== DG 20:0_22:0 ==

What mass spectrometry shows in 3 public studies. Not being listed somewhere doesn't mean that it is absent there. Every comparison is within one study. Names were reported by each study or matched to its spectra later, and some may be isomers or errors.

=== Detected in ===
  feces (Mus musculus)	1 study
  liver (Mus musculus)	1 study
  liver tumor (Mus musculus)	1 study

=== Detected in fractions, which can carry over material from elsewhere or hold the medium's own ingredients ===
  SH-SY5Y cells, endolysosomes (Homo sapiens)	1 study

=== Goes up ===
  high fat diet vs control diet, both PBS injected — liver of adult male C57BL/6N mice — 3-fold (n=4)